Acyl-CoA binding protein 3, isoform A (Acbp3), Drosophila melanogaster

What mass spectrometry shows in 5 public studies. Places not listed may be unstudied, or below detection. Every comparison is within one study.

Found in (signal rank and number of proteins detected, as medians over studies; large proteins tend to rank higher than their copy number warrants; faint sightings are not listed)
* prepupa; rank 160 of 6900 (1 study)
* midgut; rank 900 of 1900 (2 studies, 480 to 1300)
* larva; rank 1600 of 5100 (2 studies, 180 to 3000)

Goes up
* whole third instar Drosophila melanogaster larvae | heterozygous dilp1 mutation vs mtDNA mutator alone | 2.1x (n=4)
* whole third instar Drosophila melanogaster larvae | heterozygous tim14 mutation vs mtDNA mutator alone | 1.9x (n=4)

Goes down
* dissected guts of adult male Drosophila melanogaster | P. entomophila infection (6 h) vs uninfected | 1.8x (n=5)
* dissected guts of adult male Drosophila melanogaster | P. entomophila infection (16 h) vs uninfected | 2.2x (n=5)
* dissected guts of adult female Drosophila melanogaster | P. entomophila infection (16 h) vs uninfected | 3.5x (n=5)